Caenorhabditis elegans lin-66 – GATA-type domain-containing protein

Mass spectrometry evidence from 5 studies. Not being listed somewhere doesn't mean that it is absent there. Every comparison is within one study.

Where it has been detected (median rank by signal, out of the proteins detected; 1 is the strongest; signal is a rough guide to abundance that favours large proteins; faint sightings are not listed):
embryo: rank 920 of 1900 (1 study)
whole animal: rank 2600 of 6000 (1 study)
young adult: rank 3300 of 5400 (1 study)
whole organism: rank 3600 of 5300 (1 study)

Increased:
daf-2(e1370) vs wild type, both at day 15 of adulthood, in whole adult C. elegans worms: quantified only in daf-2 day 15 (n=4)